Title: Ester hydrolase C11orf54 homolog (Q2HJH3), Bos taurus

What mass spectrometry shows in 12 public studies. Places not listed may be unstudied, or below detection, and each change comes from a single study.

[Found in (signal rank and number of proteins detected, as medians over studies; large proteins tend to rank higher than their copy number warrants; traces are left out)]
• liver — rank 96 of 720 (1 study)
• rumen wall — rank 220 of 560 (1 study)
• vitreous humor — rank 320 of 1200 (1 study)
• kidney — rank 800 of 5200 (1 study)
• submandibular gland — rank 670 of 3100 (1 study)
• cerebral cortex — rank 520 of 1200 (1 study)
• granulosa cells — rank 1300 of 4100 (1 study)
• anterior pituitary — rank 1200 of 3800 (1 study)
• arcuate nucleus — rank 1400 of 4300 (1 study)
• rumen epithelium — rank 1200 of 3000 (1 study)
• testis — rank 2000 of 4400 (1 study)

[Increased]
• estrous cycle day 8-12 vs day 5-7 [corpus luteum of German Fleckvieh dairy cows]: 3.9-fold (n=8)
• conventional differentiation medium vs undifferentiated myoblasts in myoblast medium [primary bovine myoblast lines derived from skeletal muscle and expanded in culture]: 1.9-fold (n=2)